== Acetylornithine deacetylase (argE) in Pseudomonas aeruginosa ==

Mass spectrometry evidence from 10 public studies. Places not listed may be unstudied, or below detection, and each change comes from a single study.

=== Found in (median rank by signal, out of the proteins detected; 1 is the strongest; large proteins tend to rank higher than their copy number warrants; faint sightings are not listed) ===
  pellicle biofilm — rank 380 of 1800 (1 study)
  cultured cells — rank 1400 of 3100 (10 studies, middle half 1100 to 1900)
  cultured cells (Pseudomonas aeruginosa with Pseudomonas phage phiKZ) — rank 2300 of 3300 (1 study)

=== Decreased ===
  Pseudomonas aeruginosa UCBPP-PA14 cells in MOPS minimal medium; nutrient-replete growth vs 48 h nitrogen starvation: 1.8× (n=4)